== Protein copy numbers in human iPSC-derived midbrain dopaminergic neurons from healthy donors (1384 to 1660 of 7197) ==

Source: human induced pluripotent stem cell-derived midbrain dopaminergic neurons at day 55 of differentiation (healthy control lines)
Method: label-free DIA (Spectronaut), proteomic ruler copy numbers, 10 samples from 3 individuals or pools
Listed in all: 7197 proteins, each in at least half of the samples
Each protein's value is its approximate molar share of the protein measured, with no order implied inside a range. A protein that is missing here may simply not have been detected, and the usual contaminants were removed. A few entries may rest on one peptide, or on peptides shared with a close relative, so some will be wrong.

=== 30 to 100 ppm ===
AARS1; ABHD16A; ACADSB; ACADVL; ACSL3; ACTL6A; ADISSP; ADSS2; AFG2A; AGPAT1; AGPAT4; AIDA; AIFM1.
AKR1C1; ALDH1B1; ALDH5A1; ALDH6A1; AMPH; ANXA11; AP1G1; AP1S1; AP1S2; AP2A1; AP2A2; ARL1; ARL2BP.
ARMC1; ATAD1; ATP1A1; ATP6V1C1; B4GAT1; BACC1; BSCL2; BTF3; BZW2; CADM3; CALB1; CALB2; CAPN2.
CASK; CBR4; CCAR2; CDH2; CDO1; CEND1; CFDP1; CHTOP; CIAO2A; CLIC4; CNPY4; CNTFR; COA3.
COMT; COPS3; COQ6; COX17; CPSF7; CPVL; CSE1L; CSK; CSRP1; DCTN1; DCTPP1; DDB1; DFFA.
DNM1L; DPP3; DUT; EHD1; EI24; EIF2B1; EIF3D; EIF3M; EIF4EBP1; ENOPH1; ERI3; ETFRF1; FAM107B.
FASN; FBL; FDXR; FLYWCH2; FMC1; FNBP1L; FXR1; FXYD6; G3BP2; GDAP1; GET1; GGPS1; GLIPR2.
GLUL; GNG4; GNL1; GPC2; GPHN; GSTT1; GTF2I; GUK1; HDDC2; HDHD2; HEXB; HMGCL; HMGN4.
HNRNPUL1; IAH1; IDH3B; IGFBP2; IGFBP5; IPO5; ISCU; ISOC1; KCTD12; LAMP1; LAMTOR3; LAP3; LBR.
LEMD2; LGALS1; LIN28A; LIN28B; LMAN1; LMAN2L; LSM12; LZTFL1; MACROD1; MAP2K2; MAP2K4; MAP2K6; MAP4.
MEST; MIX23; MOB1B/MOB1A; MPI; MPST; MRPL12; MRPL22; MRPL24; MRPL34; MRPL43; MRPL53; MRPS33; MYDGF.
NAA10; NAA50; NANS; NASP; NAT14; NAXD; NDRG3; NDUFA12; NDUFB5; NDUFB7; NDUFB9; NDUFS1; NDUFS2.
NEBL; NEFL; NENF; NIT2; NME3; NMRAL1; NOP10; NOP58; NPTN; NR2F1; NRM; NT5C; NT5DC2.
NUP93; NXT1; OAT; OGA; PAIP1; PAK3; PDCD10; PDCD6IP; PEF1; PFDN1; PGAM5; PGM1; PIAS4.
PIP4K2B; PMPCB; PNP; POLR2E; POLR2K; POMK; PPAT; PPCS; PPID; PPIL3; PPP1R14C; PPP1R2; PPP2R5E.
PPP5C; PQBP1; PRCP; PREP; PRKAR2A; PRPSAP2; PTBP2; PTGR1; PTRHD1; PTS; QARS1; QKI; RAB23.
RAB34; RAB4A; RABIF; RAP1A; RCC2; RFK; RNMT; RO60; RP2; RSU1; RTCA; S100A13; SCAMP4.
SCAMP5; SEC23A; SEC62; SELENOW; SEPHS1; SF3A3; SF3B2; SH3BGRL2; SKIC8; SLC12A7; SLC25A13; SLC35A4; SMAP.
SMDT1; SNAP25; SNCB; SNX6; SORD; SPCS1; SRP54; SRP68; SRR; SRRT; SSBP2; SSRP1; STX1B.
SYNGR1; SYNGR3; TAX1BP3; TCEA1; TERF2IP; THY1; TMCO1; TMED5; TMEM205; TOMM70; TRAP1; TRAPPC1; TUBA4A.
TXNRD1; UBFD1; UBL4A; UCHL3; UFD1; VCL; VPS28; VPS4B; VSTM2L; WARS1; WBP2; WDR5; XPNPEP1.
YBX1; YBX3; ZCCHC3; ZRANB2.